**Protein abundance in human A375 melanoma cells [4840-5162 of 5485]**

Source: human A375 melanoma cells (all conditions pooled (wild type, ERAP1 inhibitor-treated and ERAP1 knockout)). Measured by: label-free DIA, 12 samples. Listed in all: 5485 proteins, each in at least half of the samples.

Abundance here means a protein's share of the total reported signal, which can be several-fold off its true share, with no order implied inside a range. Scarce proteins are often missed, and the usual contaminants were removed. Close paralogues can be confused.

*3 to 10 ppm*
ABCC1 (Multidrug resistance-associated protein 1); ABHD16A (Phosphatidylserine lipase ABHD16A); ABL2 (Tyrosine-protein kinase ABL2); ACAD11 (Acyl-CoA dehydrogenase family member 11); ACAP2 (Arf-GAP with coiled-coil, ANK repeat and PH domain-containing protein 2); ACBD6 (Acyl-CoA-binding domain-containing protein 6); ACSS3 (Acyl-CoA synthetase short-chain family member 3, mitochondrial); ADAT1 (tRNA-specific adenosine deaminase 1); ADGRV1 (Adhesion G-protein coupled receptor V1); AGFG2 (Arf-GAP domain and FG repeat-containing protein 2); AGO1 (Protein argonaute-1).
AKAP10 (A-kinase anchor protein 10, mitochondrial); ALG13 (UDP-N-acetylglucosamine transferase subunit ALG13); ALKBH3 (Alpha-ketoglutarate-dependent dioxygenase alkB homolog 3); AMFR (E3 ubiquitin-protein ligase AMFR); ANAPC2 (Anaphase-promoting complex subunit 2); ANKLE2 (Ankyrin repeat and LEM domain-containing protein 2); ANKRD40 (Ankyrin repeat domain-containing protein 40); ANKRD52 (Serine/threonine-protein phosphatase 6 regulatory ankyrin repeat subunit C); ANKS1A (Ankyrin repeat and SAM domain-containing protein 1A); APOL2 (Apolipoprotein L2); ARAP1 (Arf-GAP with Rho-GAP domain, ANK repeat and PH domain-containing protein 1).
ARHGEF18 (Rho guanine nucleotide exchange factor 18); ARHGEF40 (Rho guanine nucleotide exchange factor 40); ARID1B (AT-rich interactive domain-containing protein 1B); ARSA (Arylsulfatase A); ARSB (Arylsulfatase B); ASL (Argininosuccinate lyase); ATG13 (Autophagy-related protein 13); ATG5 (Autophagy protein 5); ATP6V1F (V-type proton ATPase subunit F); ATXN7L3B (Ataxin-7-like protein 3B); BCAR3 (Breast cancer anti-estrogen resistance protein 3).
BLOC1S2 (Biogenesis of lysosome-related organelles complex 1 subunit 2); BLOC1S3 (Biogenesis of lysosome-related organelles complex 1 subunit 3); BORCS5 (BLOC-1-related complex subunit 5); BPGM (Bisphosphoglycerate mutase); BRI3 (Membrane protein BRI3); BRK1 (Protein BRICK1); BSDC1 (BSD domain-containing protein 1); BUD13 (BUD13 homolog); CBLB (E3 ubiquitin-protein ligase CBL-B); CBX4 (E3 SUMO-protein ligase CBX4); CDKAL1 (Threonylcarbamoyladenosine tRNA methylthiotransferase).
CEP68 (Centrosomal protein of 68 kDa); CHAF1A (Chromatin assembly factor 1 subunit A); CHPT1 (Cholinephosphotransferase 1); CHST14 (Carbohydrate sulfotransferase 14); CIMAP1A (Ciliary microtubule associated protein 1A); CIZ1 (Cip1-interacting zinc finger protein); CLIP2 (CAP-Gly domain-containing linker protein 2); CMC2 (COX assembly mitochondrial protein 2 homolog); CMC4 (Cx9C motif-containing protein 4); CNGA1 (Cyclic nucleotide-gated channel alpha-1); CNST (Consortin).
COL9A3 (Collagen alpha-3(IX) chain); CRCP (DNA-directed RNA polymerase III subunit RPC9); CREB1 (Cyclic AMP-responsive element-binding protein 1); CTSH (Pro-cathepsin H); DAB2 (Disabled homolog 2); DCAF16 (DDB1- and CUL4-associated factor 16); DDA1 (DET1- and DDB1-associated protein 1); DENND10 (DENN domain-containing protein 10); DENND4A (C-myc promoter-binding protein); DENND5B (DENN domain-containing protein 5B); DEPDC7 (DEP domain-containing protein 7).
DHX40 (Probable ATP-dependent RNA helicase DHX40); DLG1 (Disks large homolog 1); DLGAP5 (Disks large-associated protein 5); DOCK4 (Dedicator of cytokinesis protein 4); DSG2 (Desmoglein-2); DUS2 (tRNA-dihydrouridine(20) synthase [NAD(P)+]-like); DXO (Decapping and exoribonuclease protein); DYNC2H1 (Cytoplasmic dynein 2 heavy chain 1); DYNC2I2 (Cytoplasmic dynein 2 intermediate chain 2); EDRF1 (Erythroid differentiation-related factor 1); ELF1 (ETS-related transcription factor Elf-1).
ELK1 (ETS domain-containing protein Elk-1); ELP5 (Elongator complex protein 5); EP400 (E1A-binding protein p400); EPN2 (Epsin-2); ERCC6 (DNA excision repair protein ERCC-6); ERF (ETS domain-containing transcription factor ERF); ETV6 (Transcription factor ETV6); EXOC6 (Exocyst complex component 6); FAM118B (Protein FAM118B); FAM169A (Soluble lamin-associated protein of 75 kDa); FAM234B (Protein FAM234B).
FAM76B (Protein FAM76B); FBXO21 (F-box only protein 21); FDFT1 (Squalene synthase); FGF2 (Fibroblast growth factor 2); FHIP2A (FHF complex subunit HOOK interacting protein 2A); FHL3 (Four and a half LIM domains protein 3); FNTB (Protein farnesyltransferase subunit beta); FPGT (Fucose-1-phosphate guanylyltransferase); FTL (Ferritin light chain); FYCO1 (FYVE and coiled-coil domain-containing protein 1); GCA (Grancalcin).
GCAT (2-amino-3-ketobutyrate coenzyme A ligase, mitochondrial); GCC2 (GRIP and coiled-coil domain-containing protein 2); GGA1 (ADP-ribosylation factor-binding protein GGA1); GGA2 (ADP-ribosylation factor-binding protein GGA2); GGACT (Gamma-glutamylaminecyclotransferase); GGCX (Vitamin K-dependent gamma-carboxylase); GGT7 (Glutathione hydrolase 7); GNB4 (Guanine nucleotide-binding protein subunit beta-4); GON4L (GON-4-like protein); GPATCH1 (G patch domain-containing protein 1); GRAMD1B (Protein Aster-B).
GTF2H1 (General transcription factor IIH subunit 1); HELLS (Lymphoid-specific helicase); HEXIM2 (Protein HEXIM2); HIP1R (Huntingtin-interacting protein 1-related protein); HLCS (Biotin--protein ligase); HS2ST1 (Heparan sulfate 2-O-sulfotransferase 1); ICAM5 (Intercellular adhesion molecule 5); IDUA (Alpha-L-iduronidase); IFIT3 (Interferon-induced protein with tetratricopeptide repeats 3); IFT27 (Intraflagellar transport protein 27 homolog); IPO13 (Importin-13).
IRAK4 (Interleukin-1 receptor-associated kinase 4); KATNAL1 (Katanin p60 ATPase-containing subunit A-like 1); KBTBD2 (Kelch repeat and BTB domain-containing protein 2); KCNN4 (Intermediate conductance calcium-activated potassium channel protein 4); KCTD15 (BTB/POZ domain-containing protein KCTD15); KIAA1191 (Putative monooxygenase p33MONOX); KIF23 (Kinesin-like protein KIF23); KIF4A (Chromosome-associated kinesin KIF4A); KIFBP (KIF-binding protein); KIN (DNA/RNA-binding protein KIN17); KYAT1 (Kynurenine--oxoglutarate transaminase 1).
LGALSL (Galectin-related protein); LIMCH1 (LIM and calponin homology domains-containing protein 1); LIMD1 (LIM domain-containing protein 1); LMO7 (LIM domain only protein 7); LRCH1 (Leucine-rich repeat and calponin homology domain-containing protein 1); LRCH4 (Leucine-rich repeat and calponin homology domain-containing protein 4); LRP8 (Low-density lipoprotein receptor-related protein 8); LRRC41 (Leucine-rich repeat-containing protein 41); LRRC74A (Leucine-rich repeat-containing protein 74A); LYRM7 (Complex III assembly factor LYRM7); LYSMD2 (LysM and putative peptidoglycan-binding domain-containing protein 2).
MAGEA12 (Melanoma-associated antigen 12); MAGEA2 (Melanoma-associated antigen 2); MAN1A2 (Mannosyl-oligosaccharide 1,2-alpha-mannosidase IB); MAP2K5 (Dual specificity mitogen-activated protein kinase kinase 5); MAPK8IP3 (C-Jun-amino-terminal kinase-interacting protein 3); MARS2 (Methionine--tRNA ligase, mitochondrial); MCM3AP (Germinal-center associated nuclear protein); METTL26 (Methyltransferase-like 26); METTL9 (Protein-L-histidine N-pros-methyltransferase); MFSD12 (Major facilitator superfamily domain-containing protein 12); MGRN1 (E3 ubiquitin-protein ligase MGRN1).
MIA2 (Melanoma inhibitory activity protein 2); MICAL1 ([F-actin]-monooxygenase MICAL1); MICU2 (Calcium uptake protein 2, mitochondrial); MID1 (E3 ubiquitin-protein ligase Midline-1); MID1IP1 (Mid1-interacting protein 1); MKLN1 (Muskelin); MKNK1 (MAP kinase-interacting serine/threonine-protein kinase 1); MLLT1 (Protein ENL); MMP16 (Matrix metalloproteinase-16); MPP1 (55 kDa erythrocyte membrane protein); MSL1 (Male-specific lethal 1 homolog).
MTERF3 (Transcription termination factor 3, mitochondrial); MTHFS (5-formyltetrahydrofolate cyclo-ligase); MTRR (Methionine synthase reductase); NAA40 (N-alpha-acetyltransferase 40); NBEA (Neurobeachin); NCOA3 (Nuclear receptor coactivator 3); NCOA7 (Nuclear receptor coactivator 7); NDOR1 (NADPH-dependent diflavin oxidoreductase 1); NDUFAF1 (Complex I intermediate-associated protein 30, mitochondrial); NEMP1 (Nuclear envelope integral membrane protein 1); NFAT5 (Nuclear factor of activated T-cells 5).
NFX1 (Transcriptional repressor NF-X1); NFYA (Nuclear transcription factor Y subunit alpha); NFYC (Nuclear transcription factor Y subunit gamma); NLRX1 (NLR family member X1); NOPCHAP1 (NOP protein chaperone 1); NR1I3 (Nuclear receptor subfamily 1 group I member 3); NR2F6 (Nuclear receptor subfamily 2 group F member 6); NRGN (Neurogranin); NT5C3B (7-methylguanosine phosphate-specific 5'-nucleotidase); NT5DC3 (5'-nucleotidase domain-containing protein 3); NTHL1 (Endonuclease III-like protein 1).
NUP42 (Nucleoporin NUP42); OMA1 (Metalloendopeptidase OMA1, mitochondrial); OSBPL1A (Oxysterol-binding protein-related protein 1); OSGEPL1 (tRNA N6-adenosine threonylcarbamoyltransferase, mitochondrial); OTUD5 (OTU domain-containing protein 5); PAM (Peptidyl-glycine alpha-amidating monooxygenase); PARP9 (Protein mono-ADP-ribosyltransferase PARP9); PATZ1 (POZ-, AT hook-, and zinc finger-containing protein 1); PAXIP1 (PAX-interacting protein 1); PAXX (Protein PAXX); PCYOX1L (Prenylcysteine oxidase 1-like).
PDCL (Phosducin-like protein); PDK3 ([Pyruvate dehydrogenase (acetyl-transferring)] kinase isozyme 3, mitochondrial); PEX6 (Peroxisomal ATPase PEX6); PHF21A (PHD finger protein 21A); PHRF1 (PHD and RING finger domain-containing protein 1); PLP1 (Myelin proteolipid protein); PLXNB2 (Plexin-B2); PMF1 (Polyamine-modulated factor 1); PNPLA2 (Patatin-like phospholipase domain-containing protein 2); POMGNT1 (Protein O-linked-mannose beta-1,2-N-acetylglucosaminyltransferase 1); PPIL2 (RING-type E3 ubiquitin-protein ligase PPIL2).
PPP1R12C (Protein phosphatase 1 regulatory subunit 12C); PPP3CB (Serine/threonine-protein phosphatase 2B catalytic subunit beta isoform); PRKAB1 (5'-AMP-activated protein kinase subunit beta-1); PRKD1 (Serine/threonine-protein kinase D1); PRKD3 (Serine/threonine-protein kinase D3); PRORP (Mitochondrial ribonuclease P catalytic subunit); PSEN1 (Presenilin-1); PSEN2 (Presenilin-2); PTPMT1 (Phosphatidylglycerophosphatase and protein-tyrosine phosphatase 1); PTPN2 (Tyrosine-protein phosphatase non-receptor type 2); PXMP2 (Peroxisomal membrane protein 2).
PYGO2 (Pygopus homolog 2); R3HDM4 (R3H domain-containing protein 4); RAB11FIP1 (Rab11 family-interacting protein 1); RAB23 (Ras-related protein Rab-23); RAB24 (Ras-related protein Rab-24); RAB32 (Ras-related protein Rab-32); RAPGEF6 (Rap guanine nucleotide exchange factor 6); RARS2 (Probable arginine--tRNA ligase, mitochondrial); RASAL2 (Ras GTPase-activating protein nGAP); RBM47 (RNA-binding protein 47); RBM4B (RNA-binding protein 4B).
RDH10 (Retinol dehydrogenase 10); RLBP1 (Retinaldehyde-binding protein 1); RMDN2 (Regulator of microtubule dynamics protein 2); RMND1 (Required for meiotic nuclear division protein 1 homolog); RNASEH1 (Ribonuclease H1); RNF13 (E3 ubiquitin-protein ligase RNF13); RNF175 (RING finger protein 175); RPP25L (Ribonuclease P protein subunit p25-like protein); RPS6KA5 (Ribosomal protein S6 kinase alpha-5); RPUSD3 (Mitochondrial mRNA pseudouridine synthase RPUSD3); RSBN1 (Lysine-specific demethylase 9).
RTKN (Rhotekin); RXRG (Retinoic acid receptor RXR-gamma); SAC3D1 (SAC3 domain-containing protein 1); SETD1A (Histone-lysine N-methyltransferase SETD1A); SETDB1 (Histone-lysine N-methyltransferase SETDB1); SFRP1 (Secreted frizzled-related protein 1); SHFL (Shiftless antiviral inhibitor of ribosomal frameshifting protein); SIK3 (Serine/threonine-protein kinase SIK3); SLC12A4 (Solute carrier family 12 member 4); SLC12A9 (Solute carrier family 12 member 9); SLC25A33 (Solute carrier family 25 member 33).
SLC25A40 (Mitochondrial glutathione transporter SLC25A40); SLC37A3 (Sugar phosphate exchanger 3); SLFN11 (Schlafen family member 11); SMG1 (Serine/threonine-protein kinase SMG1); SMPD1 (Sphingomyelin phosphodiesterase); SMYD3 (Histone-lysine N-methyltransferase SMYD3); SNX21 (Sorting nexin-21); SNX7 (Sorting nexin-7); SOS1 (Son of sevenless homolog 1); SPATA20 (Spermatogenesis-associated protein 20); SPEN (Msx2-interacting protein).
STING1 (Stimulator of interferon genes protein); STK38 (Serine/threonine-protein kinase 38); STK38L (Serine/threonine-protein kinase 38-like); STK39 (STE20/SPS1-related proline-alanine-rich protein kinase); SYCE1 (Synaptonemal complex central element protein 1); SYDE1 (Rho GTPase-activating protein SYDE1); SYF2 (Pre-mRNA-splicing factor SYF2); SYNE1 (Nesprin-1); SYNRG (Synergin gamma); TAF1 (Transcription initiation factor TFIID subunit 1); TBC1D9 (TBC1 domain family member 9).
TCEAL1 (Transcription elongation factor A protein-like 1); TCEAL4 (Transcription elongation factor A protein-like 4); TCF20 (Transcription factor 20); TCP11L1 (T-complex protein 11-like protein 1); TGS1 (Trimethylguanosine synthase); THAP11 (THAP domain-containing protein 11); THBS1 (Thrombospondin-1); THNSL1 (Threonine synthase-like 1); TMEM50A (Transmembrane protein 50A); TMEM69 (Transmembrane protein 69); TNFRSF10B (Tumor necrosis factor receptor superfamily member 10B).
TNIP1 (TNFAIP3-interacting protein 1); TNRC6B (Trinucleotide repeat-containing gene 6B protein); TOR3A (Torsin-3A); TP53BP2 (Apoptosis-stimulating of p53 protein 2); TRABD (TraB domain-containing protein); TRAPPC5 (Trafficking protein particle complex subunit 5); TRIM24 (Transcription intermediary factor 1-alpha); TRIM4 (E3 ubiquitin-protein ligase TRIM4); TRIM65 (E3 ubiquitin-protein ligase TRIM65); TRIP11 (Thyroid receptor-interacting protein 11); TRMT11 (tRNA (guanine(10)-N(2))-methyltransferase TRMT11).
TSR2 (Pre-rRNA-processing protein TSR2 homolog); TTC39C (Tetratricopeptide repeat protein 39C); TTF1 (Transcription termination factor 1); TTF2 (Transcription termination factor 2); TTPAL (Alpha-tocopherol transfer protein-like); TUBGCP4 (Gamma-tubulin complex component 4); TYSND1 (Peroxisomal leader peptide-processing protease); UBTD2 (Ubiquitin domain-containing protein 2); ULK3 (Serine/threonine-protein kinase ULK3); UPRT (Uracil phosphoribosyltransferase homolog); USP28 (Ubiquitin carboxyl-terminal hydrolase 28).
USP3 (Ubiquitin carboxyl-terminal hydrolase 3); UXT (Protein UXT); VMA22 (Vacuolar ATPase assembly protein VMA22); VWA8 (von Willebrand factor A domain-containing protein 8); WDR89 (WD repeat-containing protein 89); WDTC1 (WD and tetratricopeptide repeats protein 1); WIPI1 (WD repeat domain phosphoinositide-interacting protein 1); WIPI2 (WD repeat domain phosphoinositide-interacting protein 2); WLS (Protein wntless homolog); WWP2 (NEDD4-like E3 ubiquitin-protein ligase WWP2); XPNPEP3 (Xaa-Pro aminopeptidase 3).
ZDHHC20 (Palmitoyltransferase ZDHHC20); ZDHHC3 (Palmitoyltransferase ZDHHC3); ZSWIM8 (Zinc finger SWIM domain-containing protein 8); ZYG11B (Protein zyg-11 homolog B).